**TGGT1_216000 (Alveolin domain containing intermediate filament IMC3), Toxoplasma gondii**

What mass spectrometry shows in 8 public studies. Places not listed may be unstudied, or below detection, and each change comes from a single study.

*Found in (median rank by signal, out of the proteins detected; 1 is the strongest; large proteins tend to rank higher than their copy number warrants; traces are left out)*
  tachyzoites  rank 200 of 4400 (3 studies, 110 to 490)
  cultured cells  rank 180 of 2600 (1 study)

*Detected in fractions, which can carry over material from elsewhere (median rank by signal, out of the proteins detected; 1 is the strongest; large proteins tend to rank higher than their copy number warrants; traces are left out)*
  tachyzoites, cytoskeleton  rank 41 of 980 (1 study)

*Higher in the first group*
  Toxoplasma gondii infection vs uninfected, in cultured human cells: quantified only in infected (n=6)

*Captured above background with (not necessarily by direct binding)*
  CGP-TurboID biotinylation vs parental strain without TurboID, in streptavidin pull-downs from Toxoplasma gondii RH tachyzoites grown in human fibroblasts: quantified only in CGP-TurboID (n=3)
  FRM1-TurboID biotinylation vs parental strain without TurboID, in streptavidin pull-downs from Toxoplasma gondii RH tachyzoites grown in human fibroblasts: quantified only in FRM1-TurboID (n=3)
  TgTEP-TurboID vs wild type, 30 min biotin, in streptavidin pull-downs of biotinylated proteins from Toxoplasma gondii RH tachyzoites: 210x (n=3)